Zea mays LOC103645840, D-3-phosphoglycerate dehydrogenase

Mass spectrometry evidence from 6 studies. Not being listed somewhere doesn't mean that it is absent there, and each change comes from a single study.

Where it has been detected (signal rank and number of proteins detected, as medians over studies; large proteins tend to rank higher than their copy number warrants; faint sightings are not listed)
* embryo [#160 of 1700 (1 study)]
* root [#200 of 1000 (3 studies, 180 to 220)]
* callus [#270 of 1400 (1 study)]
* root (Zea mays with Herbaspirillum seropedicae) [#250 of 1000 (1 study)]
* leaf [#640 of 1400 (2 studies, 530 to 760)]

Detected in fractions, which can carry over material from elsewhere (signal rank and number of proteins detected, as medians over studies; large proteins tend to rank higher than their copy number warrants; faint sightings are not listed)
* root, soluble fraction [#300 of 1100 (1 study)]

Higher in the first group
* callus induced from mature embryo (one month) vs mature embryo — callus induced in culture from mature zygotic embryos of maize Tuxpeño VS-535 vs mature zygotic embryos of maize Tuxpeño VS-535 — 2.4× (n=3)

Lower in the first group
* mature embryo vs immature embryo — mature zygotic embryos of maize Tuxpeño VS-535 vs immature zygotic embryos of maize Tuxpeño VS-535 — 2.4× (n=3)